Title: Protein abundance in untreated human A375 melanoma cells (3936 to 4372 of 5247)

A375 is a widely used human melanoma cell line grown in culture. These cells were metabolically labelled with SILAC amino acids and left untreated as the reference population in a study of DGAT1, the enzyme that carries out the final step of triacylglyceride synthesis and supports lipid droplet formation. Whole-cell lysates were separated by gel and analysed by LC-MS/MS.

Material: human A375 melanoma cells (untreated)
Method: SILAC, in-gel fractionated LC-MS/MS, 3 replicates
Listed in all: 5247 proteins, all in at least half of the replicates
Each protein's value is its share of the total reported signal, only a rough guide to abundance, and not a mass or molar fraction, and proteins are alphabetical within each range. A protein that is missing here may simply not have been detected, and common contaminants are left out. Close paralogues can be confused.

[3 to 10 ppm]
Mth938 domain-containing protein (AAMDC) [Q9H7C9]; Alpha-aminoadipic semialdehyde synthase, mitochondrial (AASS) [Q9UDR5]; 1-acylglycerol-3-phosphate O-acyltransferase ABHD5 (ABHD5) [Q8WTS1]; Activator of basal transcription 1 (ABT1) [Q9ULW3]; Ankyrin repeat and BTB/POZ domain-containing protein 2 (ABTB2) [Q8N961]; Acyl-CoA dehydrogenase family member 11 (ACAD11) [Q709F0]; Isobutyryl-CoA dehydrogenase, mitochondrial (ACAD8) [Q9UKU7]; Acyl-CoA-binding domain-containing protein 6 (ACBD6) [Q9BR61]; Protein argonaute-3 (AGO3/AGO1) [Q9H9G7]; 1-acyl-sn-glycerol-3-phosphate acyltransferase alpha (AGPAT1) [Q99943]; Type-1 angiotensin II receptor-associated protein (AGTRAP) [Q6RW13]; A-kinase anchor protein 1, mitochondrial (AKAP1) [Q92667]; Angiomotin-like protein 1 (AMOTL1) [Q8IY63]; Anaphase-promoting complex subunit 4 (ANAPC4) [Q9UJX5]; Ankyrin repeat and LEM domain-containing protein 2 (ANKLE2) [Q86XL3]; Serine/threonine-protein phosphatase 6 regulatory ankyrin repeat subunit B (ANKRD44) [Q8N8A2]; Anoctamin-10 (ANO10) [Q9NW15]; Apoptotic protease-activating factor 1 (APAF1) [O14727].
ADP-ribosylation factor GTPase-activating protein 3 (ARFGAP3) [Q9NP61]; ADP-ribosylation factor-like protein 15 (ARL15) [Q9NXU5]; Armadillo-like helical domain-containing protein 3 (ARMH3) [Q5T2E6]; Ankyrin repeat and SOCS box protein 9 (ASB9) [Q96DX5]; Ataxin-3 (ATXN3) [P54252]; BEN domain-containing protein 3 (BEND3) [Q5T5X7]; Biogenesis of lysosome-related organelles complex 1 subunit 3 (BLOC1S3) [Q6QNY0]; Biogenesis of lysosome-related organelles complex 1 subunit 4 (BLOC1S4) [Q9NUP1]; BCL2/adenovirus E1B 19 kDa protein-interacting protein 2 (BNIP2) [Q12982]; Biorientation of chromosomes in cell division protein 1-like 1 (BOD1L1) [Q8NFC6]; BLOC-1-related complex subunit 5 (BORCS5) [Q969J3]; Bisphosphoglycerate mutase (BPGM) [P07738]; Integrator complex assembly factor BRAT1 (BRAT1) [Q6PJG6]; Bromodomain-containing protein 3 (BRD3) [Q15059]; Uncharacterized protein C14orf119 (C14orf119) [Q9NWQ9]; Protein Njmu-R1 (C17orf75) [Q9HAS0]; Nuclear nucleic acid-binding protein C1D (C1D) [Q13901]; Splicing factor Cactin (CACTIN) [Q8WUQ7].
E3 ubiquitin-protein ligase CBL (CBL) [P22681]; Coiled-coil domain-containing protein 12 (CCDC12) [Q8WUD4]; Coiled-coil domain-containing protein 50 (CCDC50) [Q8IVM0]; Cyclin-H (CCNH) [P51946]; Cell cycle progression protein 1 (CCPG1) [Q9ULG6]; Complement decay-accelerating factor (CD55) [P08174]; Cell division control protein 45 homolog (CDC45) [O75419]; Cyclin-dependent kinase 16 (CDK16) [Q00536]; Mitochondrial tRNA methylthiotransferase CDK5RAP1 (CDK5RAP1) [Q96SZ6]; CCAAT/enhancer-binding protein zeta (CEBPZ) [Q03701]; Centrin-2 (CETN2/CETN1) [P41208]; Cilia- and flagella-associated protein 298 (CFAP298) [P57076]; Small ribosomal subunit protein mS37 (CHCHD1) [Q96BP2]; Rab proteins geranylgeranyltransferase component A 2 (CHML) [P26374]; Charged multivesicular body protein 1a (CHMP1A) [Q9HD42]; Charged multivesicular body protein 7 (CHMP7) [Q8WUX9]; Chromosome transmission fidelity protein 18 homolog (CHTF18) [Q8WVB6]; CDGSH iron-sulfur domain-containing protein 3, mitochondrial (CISD3) [P0C7P0].
Cyclin-dependent kinases regulatory subunit 1 (CKS1B) [P61024]; CLK4-associating serine/arginine rich protein (CLASRP) [Q8N2M8]; H(+)/Cl(-) exchange transporter 3 (CLCN3) [P51790]; Dual specificity protein kinase CLK3 (CLK3) [P49761]; Bis(monoacylglycero)phosphate synthase CLN5 (CLN5) [O75503]; Metal transporter CNNM3 (CNNM3) [Q8NE01]; CCR4-NOT transcription complex subunit 11 (CNOT11) [Q9UKZ1]; Coilin (COIL) [P38432]; Collagen alpha-1(XIX) chain (COL19A1) [Q14993]; COMM domain-containing protein 1 (COMMD1) [Q8N668]; COMM domain-containing protein 5 (COMMD5) [Q9GZQ3]; Atypical kinase COQ8B, mitochondrial (COQ8B) [Q96D53]; Cytochrome c oxidase assembly protein COX11, mitochondrial (COX11) [Q9Y6N1]; Carnitine O-palmitoyltransferase 1, muscle isoform (CPT1B) [Q92523]; Protein disulfide isomerase CRELD2 (CRELD2) [Q6UXH1]; Lambda-crystallin homolog (CRYL1) [Q9Y2S2]; Quinone oxidoreductase-like protein 1 (CRYZL1) [O95825]; Protein CUSTOS (CUSTOS) [Q96C57].
Homeobox protein cut-like 1 (CUX1) [P39880]; Death-associated protein kinase 3 (DAPK3) [O43293]; Death domain-associated protein 6 (DAXX) [Q9UER7]; Dephospho-CoA kinase domain-containing protein (DCAKD) [Q8WVC6]; Discoidin, CUB and LCCL domain-containing protein 2 (DCBLD2) [Q96PD2]; N(G),N(G)-dimethylarginine dimethylaminohydrolase 1 (DDAH1) [O94760]; Putative hydrolase DDAH2 (DDAH2) [O95865]; Probable ATP-dependent RNA helicase DDX10 (DDX10) [Q13206]; ATP-dependent DNA helicase DDX31 (DDX31) [Q9H8H2]; ATP-dependent RNA helicase DDX55 (DDX55) [Q8NHQ9]; Probable ATP-dependent RNA helicase DDX59 (DDX59) [Q5T1V6]; Peroxisomal 2,4-dienoyl-CoA reductase [(3E)-enoyl-CoA-producing] (DECR2) [Q9NUI1]; C-myc promoter-binding protein (DENND4A) [Q7Z401]; Derlin-2 (DERL2) [Q9GZP9]; Diacylglycerol kinase alpha (DGKA) [P23743]; Delta(24)-sterol reductase (DHCR24) [Q15392]; ATP-dependent RNA helicase DHX33 (DHX33) [Q9H6R0]; DIS3-like exonuclease 2 (DIS3L2) [Q8IYB7].
Disks large-associated protein 4 (DLGAP4) [Q9Y2H0]; ATP synthase subunit s, mitochondrial (DMAC2L) [Q99766]; DNA methyltransferase 1-associated protein 1 (DMAP1) [Q9NPF5]; DmX-like protein 2 (DMXL2) [Q8TDJ6]; DnaJ homolog subfamily C member 21 (DNAJC21) [Q5F1R6]; Auxilin (DNAJC6) [O75061]; 2-(3-amino-3-carboxypropyl)histidine synthase subunit 1 (DPH1) [Q9BZG8]; Polycomb protein EED (EED) [O75530]; EH domain-binding protein 1 (EHBP1) [Q8NDI1]; EH domain-binding protein 1-like protein 1 (EHBP1L1) [Q8N3D4]; Histone-lysine N-methyltransferase EHMT2 (EHMT2) [Q96KQ7]; Elongin-A (ELOA) [Q14241]; ER membrane protein complex subunit 10 (EMC10) [Q5UCC4]; EGF domain-specific O-linked N-acetylglucosamine transferase (EOGT) [Q5NDL2]; E1A-binding protein p400 (EP400) [Q96L91]; Ephrin type-B receptor 3 (EPHB3) [P54753]; DNA repair endonuclease XPF (ERCC4) [Q92889]; Endoplasmic reticulum-Golgi intermediate compartment protein 3 (ERGIC3) [Q9Y282].
ERBB receptor feedback inhibitor 1 (ERRFI1) [Q9UJM3]; Electron transfer flavoprotein-ubiquinone oxidoreductase, mitochondrial (ETFDH) [Q16134]; Ethanolamine kinase 1 (ETNK1) [Q9HBU6]; Acyl-CoA (8-3)-desaturase (FADS1) [O60427]; Uncharacterized protein FAM241A (FAM241A) [Q8N8J7]; Tumor necrosis factor receptor superfamily member 6 (FAS) [P25445]; FAST kinase domain-containing protein 1, mitochondrial (FASTKD1) [Q53R41]; Adrenodoxin, mitochondrial (FDX1) [P10109]; Fermitin family homolog 1 (FERMT1) [Q9BQL6]; Fibroblast growth factor receptor-like 1 (FGFRL1) [Q8N441]; Flotillin-1 (FLOT1) [O75955]; Formin-binding protein 4 (FNBP4) [Q8N3X1]; Fos-related antigen 1 (FOSL1) [P15407]; Ferritin light chain (FTL) [P02792]; tRNA (cytidine(32)/guanosine(34)-2'-O)-methyltransferase (FTSJ1) [Q9UET6]; Frataxin, mitochondrial (FXN) [Q16595]; Polypeptide N-acetylgalactosaminyltransferase 1 (GALNT1/GALNT13) [Q10472]; Glutamine amidotransferase-like class 1 domain-containing protein 1 (GATD1) [Q8NB37].
Guanylate-binding protein 2 (GBP2) [P32456]; Ganglioside-induced differentiation-associated protein 1 (GDAP1) [Q8TB36]; GDP-D-glucose phosphorylase 1 (GDPGP1) [Q6ZNW5]; Gem-associated protein 2 (GEMIN2) [O14893]; Vitamin K-dependent gamma-carboxylase (GGCX) [P38435]; GMP reductase 2 (GMPR2) [Q9P2T1]; Guanine nucleotide-binding protein G(q) subunit alpha (GNAQ) [P50148]; Protein GOLM2 (GOLM2) [Q6P4E1]; Glypican-1 (GPC1) [P35052]; Golgi pH regulator A (GPR89A/GPR89B) [B7ZAQ6]; G-protein-signaling modulator 1 (GPSM1) [Q86YR5]; Growth factor receptor-bound protein 10 (GRB10) [Q13322]; GSK3B-interacting protein (GSKIP) [Q9P0R6]; General transcription factor IIH subunit 4 (GTF2H4) [Q92759]; 5-taurinomethyluridine-[tRNA] synthase subunit GTPB3, mitochondrial (GTPBP3) [Q969Y2]; Gametocyte-specific factor 1 (GTSF1) [Q8WW33]; GDH/6PGL endoplasmic bifunctional protein (H6PD) [O95479]; CRAL-TRIO domain-containing protein (H7C417).
HEAT repeat-containing protein 3 (HEATR3) [Q7Z4Q2]; HEAT repeat-containing protein 5A (HEATR5A) [Q86XA9]; HEAT repeat-containing protein 6 (HEATR6) [Q6AI08]; E3 ubiquitin-protein ligase HERC2 (HERC2) [O95714]; Histamine N-methyltransferase (HNMT) [P50135]; Homer protein homolog 3 (HOMER3) [Q9NSC5]; Heat shock factor protein 1 (HSF1) [Q00613]; Putative heat shock protein HSP 90-alpha A4 (HSP90AA4P) [Q58FG1]; Heat shock-related 70 kDa protein 2 (HSPA2) [P54652]; 10 kDa heat shock protein, mitochondrial (HSPE1-MOB4) [S4R3N1]; Checkpoint protein HUS1 (HUS1) [O60921]; Inhibitor of Bruton tyrosine kinase (IBTK) [Q9P2D0]; Interferon-related developmental regulator 1 (IFRD1) [O00458]; Intraflagellar transport protein 74 homolog (IFT74) [Q96LB3]; U3 small nucleolar ribonucleoprotein protein IMP3 (IMP3) [Q9NV31]; Inositol monophosphatase 2 (IMPA2) [O14732]; Chromatin-remodeling ATPase INO80 (INO80) [Q9ULG1]; Integrator complex subunit 14 (INTS14) [Q96SY0].
Integrator complex subunit 8 (INTS8) [Q75QN2]; Integrator complex subunit 9 (INTS9) [Q9NV88]; Interleukin-1 receptor-associated kinase 1 (IRAK1) [P51617]; Iron-sulfur cluster assembly 1 homolog, mitochondrial (ISCA1) [Q9BUE6]; Integrin alpha-4 (ITGA4) [P13612]; Inositol-tetrakisphosphate 1-kinase (ITPK1) [Q13572]; Intersectin-2 (ITSN2) [Q9NZM3]; ER lumen protein-retaining receptor 3 (KDELR3) [O43731]; Lysine-specific demethylase 5C (KDM5C) [P41229]; Sickle tail protein homolog (KIAA1217) [Q5T5P2]; E3 SUMO-protein ligase KIAA1586 (KIAA1586) [Q9HCI6]; Kinase D-interacting substrate of 220 kDa (KIDINS220) [Q9ULH0]; Kinesin-like protein KIF15 (KIF15) [Q9NS87]; Kinesin-like protein KIF21A (KIF21A) [Q7Z4S6]; Kinesin-associated protein 3 (KIFAP3) [Q92845]; Kin of IRRE-like protein 1 (KIRREL1) [Q96J84]; Lysine-rich nucleolar protein 1 (KNOP1) [Q1ED39]; Neural cell adhesion molecule L1 (L1CAM) [P32004].
LINE-1 retrotransposable element ORF1 protein (L1RE1) [Q9UN81]; Laminin subunit beta-2 (LAMB2) [P55268]; Low density lipoprotein receptor adapter protein 1 (LDLRAP1) [Q5SW96]; Inner nuclear membrane protein Man1 (LEMD3) [Q9Y2U8]; LETM1 domain-containing protein 1 (LETMD1) [Q6P1Q0]; DNA ligase 4 (LIG4) [P49917]; LON peptidase N-terminal domain and RING finger protein 2 (LONRF2) [Q1L5Z9]; Lipoma-preferred partner (LPP) [Q93052]; Leucine-rich repeat and calponin homology domain-containing protein 1 (LRCH1) [Q9Y2L9]; Low-density lipoprotein receptor-related protein 8 (LRP8) [Q14114]; E3 ubiquitin-protein ligase LRSAM1 (LRSAM1) [Q6UWE0]; Protein LSM14 homolog B (LSM14B) [Q9BX40]; U6 snRNA-associated Sm-like protein LSm7 (LSM7) [Q9UK45]; Mitochondrial assembly of ribosomal large subunit protein 1 (MALSU1) [Q96EH3]; Mannosyl-oligosaccharide 1,2-alpha-mannosidase IB (MAN1A2) [O60476]; Endoplasmic reticulum mannosyl-oligosaccharide 1,2-alpha-mannosidase (MAN1B1) [Q9UKM7]; Alpha-mannosidase 2 (MAN2A1) [Q16706]; Mitogen-activated protein kinase kinase kinase 2 (MAP3K2) [Q9Y2U5].
MARVEL domain-containing protein 1 (MARVELD1) [Q9BSK0]; Mediator of RNA polymerase II transcription subunit 16 (MED16) [Q9Y2X0]; Mediator of RNA polymerase II transcription subunit 20 (MED20) [Q9H944]; Mediator of RNA polymerase II transcription subunit 27 (MED27) [Q6P2C8]; Mediator of RNA polymerase II transcription subunit 30 (MED30) [Q96HR3]; Mediator of RNA polymerase II transcription subunit 31 (MED31) [Q9Y3C7]; Mediator of RNA polymerase II transcription subunit 8 (MED8) [Q96G25]; Myocyte-specific enhancer factor 2D (MEF2D) [Q14814]; Methyltransferase-like 26 (METTL26) [Q96S19]; tRNA N(3)-cytidine methyltransferase METTL2B (METTL2B) [Q6P1Q9]; Alpha-1,3-mannosyl-glycoprotein 4-beta-N-acetylglucosaminyltransferase B (MGAT4B) [Q9UQ53]; Methylated-DNA--protein-cysteine methyltransferase (MGMT) [P16455]; Melanoma-derived growth regulatory protein (MIA) [Q16674]; [F-actin]-monooxygenase MICAL3 (MICAL3) [Q7RTP6]; Multiple inositol polyphosphate phosphatase 1 (MINPP1) [Q9UNW1]; Muskelin (MKLN1) [Q9UL63]; E3 ubiquitin-protein ligase makorin-2 (MKRN2) [Q9H000]; Myeloid leukemia factor 2 (MLF2) [Q15773].
Protein AF1q (MLLT11) [Q13015]; MOB kinase activator 2 (MOB2) [Q70IA6]; Molybdopterin synthase catalytic subunit (MOCS2) [O96007]; U3 small nucleolar ribonucleoprotein protein MPP10 (MPHOSPH10) [O00566]; Large ribosomal subunit protein bL33m (MRPL33) [O75394]; Large ribosomal subunit protein mL42 (MRPL42) [Q9Y6G3]; Methylsterol monooxygenase 1 (MSMO1) [Q15800]; NADH-ubiquinone oxidoreductase chain 5 (MT-ND5) [P03915]; Methionyl-tRNA formyltransferase, mitochondrial (MTFMT) [Q96DP5]; 5-formyltetrahydrofolate cyclo-ligase (MTHFS) [P49914]; Translation initiation factor IF-3, mitochondrial (MTIF3) [Q9H2K0]; Phosphatidylinositol-3-phosphate phosphatase MTMR1 (MTMR1) [Q13613]; Unconventional myosin-XIX (MYO19) [Q96H55]; SOSS complex subunit B1 (NABP2) [Q9BQ15]; Alpha-N-acetylgalactosaminidase (NAGA) [P17050]; N-acylneuraminate-9-phosphatase (NANP) [Q8TBE9]; NARS [K7ENF0]; Condensin-2 complex subunit D3 (NCAPD3) [P42695].
Nuclear receptor corepressor 1 (NCOR1) [O75376]; Negative elongation factor A (NELFA) [Q9H3P2]; Sialidase-1 (NEU1) [Q99519]; NF-X1-type zinc finger protein NFXL1 (NFXL1) [Q6ZNB6]; Nuclear transcription factor Y subunit gamma (NFYC) [Q13952]; NF-kappa-B-activating protein (NKAP/NKAPL) [Q8N5F7]; Nicotinamide/nicotinic acid mononucleotide adenylyltransferase 1 (NMNAT1) [Q9HAN9]; Nucleolar protein 10 (NOL10) [Q9BSC4]; Nucleolar protein 11 (NOL11) [Q9H8H0]; H/ACA ribonucleoprotein complex subunit 3 (NOP10) [Q9NPE3]; Glucocorticoid receptor (NR3C1) [P04150]; Ribosome biogenesis protein NSA2 homolog (NSA2) [O95478]; Nuclear speckle splicing regulatory protein 1 (NSRP1) [Q9H0G5]; Nucleotide triphosphate diphosphatase NUDT15 (NUDT15) [Q9NV35]; Tudor-interacting repair regulator protein (NUDT16L1) [Q9BRJ7]; Protein numb homolog (NUMB) [P49757]; ADP-ribose glycohydrolase OARD1 (OARD1) [Q9Y530]; Obscurin (OBSCN) [Q5VST9].
Origin recognition complex subunit 1 (ORC1) [Q13415]; Origin recognition complex subunit 5 (ORC5) [O43913]; Ubiquitin thioesterase otulin (OTULIN) [Q96BN8]; Serine/threonine-protein kinase PAK 1 (PAK1) [Q13153]; PALM2-AKAP2 fusion protein (PALM2AKAP2) [Q9Y2D5]; Pantothenate kinase 2, mitochondrial (PANK2) [Q9BZ23]; Partitioning defective 3 homolog (PARD3) [Q8TEW0]; InaD-like protein (PATJ) [Q8NI35]; Protein PAXX (PAXX) [Q9BUH6]; Protein RRP5 homolog (PDCD11) [Q14690]; Retinal rod rhodopsin-sensitive cGMP 3',5'-cyclic phosphodiesterase subunit delta (PDE6D) [O43924]; Peroxisomal targeting signal 1 receptor (PEX5) [P50542]; Peroxisomal ATPase PEX6 (PEX6) [Q13608]; 6-phosphofructo-2-kinase/fructose-2,6-bisphosphatase 2 (PFKFB2) [O60825]; Geranylgeranyl transferase type-1 subunit beta (PGGT1B) [P53609]; Polyhomeotic-like protein 2 (PHC2) [Q8IXK0]; Pleckstrin homology-like domain family A member 2 (PHLDA2) [Q53GA4]; GPI-anchor transamidase component PIGU (PIGU) [Q9H490].
1-phosphatidylinositol 3-phosphate 5-kinase (PIKFYVE) [Q9Y2I7]; 1-phosphatidylinositol 4,5-bisphosphate phosphodiesterase gamma-2 (PLCG2) [P16885]; 5'-3' exonuclease PLD3 (PLD3) [Q8IV08]; Plexin-A2 (PLXNA2) [O75051]; Plexin-B3 (PLXNB3) [Q9ULL4]; Mismatch repair endonuclease PMS2 (PMS2) [P54278]; Pogo transposable element with KRAB domain (POGK) [Q9P215]; DNA-directed RNA polymerase II subunit RPB4 (POLR2D) [O15514]; Proteasome maturation protein (POMP) [Q9Y244]; Ribonuclease P/MRP protein subunit POP5 (POP5) [Q969H6]; Phosphopantothenoylcysteine decarboxylase (PPCDC) [Q96CD2]; E3 ubiquitin-protein ligase PPP1R11 (PPP1R11) [O60927]; Protein phosphatase 1 regulatory subunit 3D (PPP1R3D) [O95685]; Serine/threonine-protein phosphatase 2A 56 kDa regulatory subunit alpha isoform (PPP2R5A) [Q15172]; Prolyl endopeptidase-like (PREPL) [Q4J6C6]; Phosphatidylinositol 3,4,5-trisphosphate-dependent Rac exchanger 1 protein (PREX1) [Q8TCU6]; cAMP-dependent protein kinase catalytic subunit beta (PRKACB) [P22694]; Serine/threonine-protein kinase D2 (PRKD2) [Q9BZL6].
Endothelial protein C receptor (PROCR) [Q9UNN8]; Mitochondrial ribonuclease P catalytic subunit (PRORP) [O15091]; Proteasome subunit beta type-9 (PSMB9) [P28065]; Homologous-pairing protein 2 homolog (PSMC3IP) [Q9P2W1]; Tyrosine-protein phosphatase non-receptor type 9 (PTPN9) [P43378]; Receptor-type tyrosine-protein phosphatase epsilon (PTPRE) [P23469]; Receptor-type tyrosine-protein phosphatase S (PTPRS) [Q13332]; 6-pyruvoyl tetrahydrobiopterin synthase (PTS) [Q03393]; Peroxisomal membrane protein 4 (PXMP4) [Q9Y6I8]; Ras-related protein Rab-3D (RAB3D) [O95716]; Prenylated Rab acceptor protein 1 (RABAC1) [Q9UI14]; Rab5 GDP/GTP exchange factor (RABGEF1) [Q9UJ41]; Rac GTPase-activating protein 1 (RACGAP1) [Q9H0H5]; Cell cycle checkpoint protein RAD1 (RAD1) [O60671]; RAF proto-oncogene serine/threonine-protein kinase (RAF1) [P04049]; RalA-binding protein 1 (RALBP1) [Q15311]; Ral GTPase-activating protein subunit beta (RALGAPB) [Q86X10]; Ran-binding protein 10 (RANBP10) [Q6VN20].
Ran guanine nucleotide release factor (RANGRF) [Q9HD47]; Probable arginine--tRNA ligase, mitochondrial (RARS2) [Q5T160]; RNA-binding protein 34 (RBM34) [P42696]; RNA-binding motif protein, X-linked 2 (RBMX2) [Q9Y388]; Receptor expression-enhancing protein 6 (REEP6) [Q96HR9]; Reticulophagy regulator 3 (RETREG3) [Q86VR2]; Riboflavin kinase (RFK) [Q969G6]; Man(5)GlcNAc(2)-PP-dolichol translocation protein RFT1 (RFT1) [Q96AA3]; RILP-like protein 1 (RILPL1) [Q5EBL4]; Receptor-interacting serine/threonine-protein kinase 1 (RIPK1) [Q13546]; Regulator of MON1-CCZ1 complex (RMC1) [Q96DM3]; Required for meiotic nuclear division protein 1 homolog (RMND1) [Q9NWS8]; 2-5A-dependent ribonuclease (RNASEL) [Q05823]; mRNA-capping enzyme (RNGTT) [O60942]; RPA-interacting protein (RPAIN) [Q86UA6]; Ribonuclease P protein subunit p25 (RPP25) [Q9BUL9]; Ribosomal protein S6 kinase alpha-5 (RPS6KA5) [O75582]; Ribosomal protein S6 kinase beta-2 (RPS6KB2) [Q9UBS0].
Ribonucleoside-diphosphate reductase subunit M2 B (RRM2B) [Q7LG56]; RUN and FYVE domain-containing protein 1 (RUFY1) [Q96T51]; Scaffold attachment factor B2 (SAFB2) [Q14151]; Protein Smaug homolog 2 (SAMD4B) [Q5PRF9]; SART3 [F8VV04]; SAM and SH3 domain-containing protein 1 (SASH1) [O94885]; Selenocysteine lyase (SCLY) [Q96I15]; Secernin-2 (SCRN2) [Q96FV2]; Succinate dehydrogenase [ubiquinone] cytochrome b small subunit, mitochondrial (SDHD) [O14521]; Ethanolaminephosphotransferase 1 (SELENOI) [Q9C0D9]; Sentrin-specific protease 3 (SENP3) [Q9H4L4]; Selenide, water dikinase 2 (SEPHS2) [Q99611]; Histone-lysine N-methyltransferase SETDB1 (SETDB1) [Q15047]; Splicing factor, suppressor of white-apricot homolog (SFSWAP) [Q12872]; Sideroflexin-4 (SFXN4) [Q6P4A7]; Small glutamine-rich tetratricopeptide repeat-containing protein beta (SGTB) [Q96EQ0]; Endophilin-B2 (SH3GLB2) [Q9NR46]; SHC SH2 domain-binding protein 1 (SHCBP1) [Q8NEM2].
NAD-dependent protein deacetylase sirtuin-1 (SIRT1) [Q96EB6]; NAD-dependent protein deacetylase sirtuin-2 (SIRT2) [Q8IXJ6]; NAD-dependent protein deacylase sirtuin-5, mitochondrial (SIRT5) [Q9NXA8]; Solute carrier family 12 member 9 (SLC12A9) [Q9BXP2]; Peroxisomal membrane protein PMP34 (SLC25A17) [O43808]; Acetyl-coenzyme A transporter 1 (SLC33A1) [O00400]; Choline transporter-like protein 1 (SLC44A1) [Q8WWI5]; Pre-mRNA-splicing factor SLU7 (SLU7) [O95391]; Mothers against decapentaplegic homolog 3 (SMAD3) [P84022]; Mothers against decapentaplegic homolog 5 (SMAD5/SMAD1) [Q99717]; Small cell adhesion glycoprotein (SMAGP) [Q0VAQ4]; SWI/SNF-related matrix-associated actin-dependent regulator of chromatin subfamily A member 2 (SMARCA2) [P51531]; SWI/SNF-related matrix-associated actin-dependent regulator of chromatin subfamily A-like protein 1 (SMARCAL1) [Q9NZC9]; Small integral membrane protein 12 (SMIM12) [Q96EX1]; Protein-lysine N-trimethyltransferase SMYD5 (SMYD5) [Q6GMV2]; Alpha-synuclein (SNCA) [P37840]; Snurportin-1 (SNUPN) [O95149]; Vinexin (SORBS3) [O60504].
Transcription factor SOX-5 (SOX5) [P35711]; Spastin (SPAST) [Q9UBP0]; Spermatogenesis-associated serine-rich protein 2 (SPATS2) [Q86XZ4]; Sphingosine kinase 1 (SPHK1) [Q9NYA1]; 28S rRNA (uridine-N(3))-methyltransferase (SPOUT1) [Q5T280]; Serine palmitoyltransferase 2 (SPTLC2) [O15270]; Protein SSXT (SS18) [Q15532]; Microtubule nucleation factor SSNA1 (SSNA1) [O43805]; StAR-related lipid transfer protein 7, mitochondrial (STARD7) [Q9NQZ5]; Serine/threonine-protein kinase 26 (STK26) [Q9P289]; Striatin-3 (STRN3) [Q13033]; Syntaxin-8 (STX8) [Q9UNK0]; SURP and G-patch domain-containing protein 2 (SUGP2) [Q8IX01]; STAGA complex 65 subunit gamma (SUPT7L) [O94864]; Nesprin-1 (SYNE1) [Q8NF91]; Transforming acidic coiled-coil-containing protein 1 (TACC1) [O75410]; Protein TANC2 (TANC2) [Q9HCD6]; Serine/threonine-protein kinase TAO1 (TAOK1) [Q7L7X3].
Deoxyribonuclease TATDN3 (TATDN3) [Q17R31]; Tax1-binding protein 1 (TAX1BP1) [Q86VP1]; TBC1 domain family member 10A (TBC1D10A) [Q9BXI6]; Mitochondrial import inner membrane translocase subunit Tim17-A (TIMM17A) [Q99595]; Mitochondrial import inner membrane translocase subunit Tim17-B (TIMM17B) [O60830]; Mitochondrial import inner membrane translocase subunit Tim29 (TIMM29) [Q9BSF4]; Mitochondrial import inner membrane translocase subunit Tim8 B (TIMM8B) [Q9Y5J9]; Transmembrane channel-like protein 1 (TMC1) [Q8TDI8]; Transmembrane protein 120A (TMEM120A) [Q9BXJ8]; Transmembrane protein 179B (TMEM179B) [Q7Z7N9]; Transmembrane protein 223 (TMEM223) [A0PJW6]; Cell cycle control protein 50A (TMEM30A) [Q9NV96]; DGAT1/2-independent enzyme synthesizing storage lipids (TMEM68) [Q96MH6]; Proton-transporting V-type ATPase complex assembly regulator TMEM9 (TMEM9) [Q9P0T7]; TNFAIP3-interacting protein 1 (TNIP1) [Q15025]; TOM1-like protein 2 (TOM1L2) [Q6ZVM7]; DNA topoisomerase 3-beta-1 (TOP3B) [O95985]; Torsin-1A (TOR1A) [O14656].
Translocating chain-associated membrane protein 2 (TRAM2) [Q15035]; Trafficking protein particle complex subunit 12 (TRAPPC12) [Q8WVT3]; Trafficking protein particle complex subunit 2-like protein (TRAPPC2L) [Q9UL33]; Trafficking protein particle complex subunit 6B (TRAPPC6B) [Q86SZ2]; E3 ubiquitin-protein ligase TRIM38 (TRIM38) [O00635]; E3 ubiquitin-protein ligase TRIM56 (TRIM56) [Q9BRZ2]; tRNA (adenine(58)-N(1))-methyltransferase, mitochondrial (TRMT61B) [Q9BVS5]; tRNA-splicing endonuclease subunit Sen2 (TSEN2) [Q8NCE0]; tRNA-splicing endonuclease subunit Sen34 (TSEN34) [Q9BSV6]; Tetraspanin-13 (TSPAN13) [O95857]; Tetratricopeptide repeat protein 13 (TTC13) [Q8NBP0]; Tetratricopeptide repeat protein 39C (TTC39C) [Q8N584]; Tubulin--tyrosine ligase (TTL) [Q8NG68]; Gamma-tubulin complex component 4 (TUBGCP4) [Q9UGJ1]; tRNA wybutosine-synthesizing protein 5 (TYW5) [A2RUC4]; Ubiquitin/ISG15-conjugating enzyme E2 L6 (UBE2L6) [O14933]; Ubiquitin-conjugating enzyme E2 T (UBE2T) [Q9NPD8]; Upstream-binding protein 1 (UBP1) [Q9NZI7].
E3 ubiquitin-protein ligase UBR2 (UBR2) [Q8IWV8]; Uridine-cytidine kinase-like 1 (UCKL1) [Q9NWZ5]; E3 ubiquitin-protein ligase UHRF1 (UHRF1) [Q96T88]; Ubiquinol-cytochrome c reductase complex assembly factor 4 (UQCC4) [Q4G0I0]; Unconventional prefoldin RPB5 interactor 1 (URI1) [O94763]; UDP-glucuronic acid decarboxylase 1 (UXS1) [Q8NBZ7]; Vesicle-associated membrane protein 2 (VAMP2) [P63027]; Guanine nucleotide exchange factor VAV2 (VAV2) [P52735]; Vacuolar ATPase assembly protein VMA12 (VMA12) [Q8N511]; Vacuolar protein sorting-associated protein 53 homolog (VPS53) [Q5VIR6]; WD repeat-containing protein 36 (WDR36) [Q8NI36]; WD repeat domain phosphoinositide-interacting protein 4 (WDR45) [Q9Y484]; WD repeat-containing protein 70 (WDR70) [Q9NW82]; WD repeat-containing protein 75 (WDR75) [Q8IWA0]; Protein wntless homolog (WLS) [Q5T9L3]; E3 ubiquitin-protein ligase XIAP (XIAP) [P98170]; Protein YIPF3 (YIPF3) [Q9GZM5]; Protein yippee-like 5 (YPEL5) [P62699].
YTH domain-containing protein 1 (YTHDC1) [Q96MU7]; Zinc finger C3HC-type protein 1 (ZC3HC1) [Q86WB0]; AN1-type zinc finger protein 1 (ZFAND1) [Q8TCF1]; DBIRD complex subunit ZNF326 (ZNF326) [Q5BKZ1]; Zinc finger ZZ-type and EF-hand domain-containing protein 1 (ZZEF1) [O43149].